Macaca mulatta NCAM1, Neural cell adhesion molecule 1 [F6RM33]

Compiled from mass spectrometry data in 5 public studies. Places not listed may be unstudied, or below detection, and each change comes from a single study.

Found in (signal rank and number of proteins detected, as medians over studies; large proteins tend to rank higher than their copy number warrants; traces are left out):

* hypothalamus  #60 of 6100 (1 study)
* superior temporal gyrus  #75 of 6000 (1 study)
* supramarginal gyrus  #89 of 6200 (1 study)
* frontal pole  #89 of 6000 (1 study)
* hippocampus  #130 of 5800 (1 study)
* dorsolateral prefrontal cortex  #89 of 1100 (1 study)
* entorhinal cortex  #110 of 1300 (1 study)
* primary visual cortex  #120 of 1200 (1 study)
* cerebrospinal fluid  #250 of 750 (1 study)
* adrenal gland  #870 of 7100 (1 study)
* pituitary gland  #1200 of 7200 (1 study)
* cecum  #1600 of 6500 (1 study)
* aortic arch  #1400 of 4800 (1 study)
* ileocecum  #1600 of 5300 (1 study)
* carotid artery  #1500 of 4500 (1 study)
* stomach  #2000 of 6600 (1 study)
* heart  #1500 of 3300 (1 study)
* duodenum  #2300 of 5900 (1 study)
* uterus  #2200 of 4800 (1 study)
* facial skin  #2200 of 3400 (1 study)
* lung  #3300 of 6200 (1 study)
* pancreas  #3100 of 5300 (1 study)
* fallopian tube  #3600 of 6400 (1 study)
* skin of back  #3500 of 5300 (1 study)

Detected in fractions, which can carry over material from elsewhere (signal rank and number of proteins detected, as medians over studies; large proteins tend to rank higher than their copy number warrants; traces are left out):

* prefrontal cortex, heat-stable fraction  #150 of 1200 (1 study)
* amniotic fluid, depleted of abundant proteins  #240 of 1300 (1 study)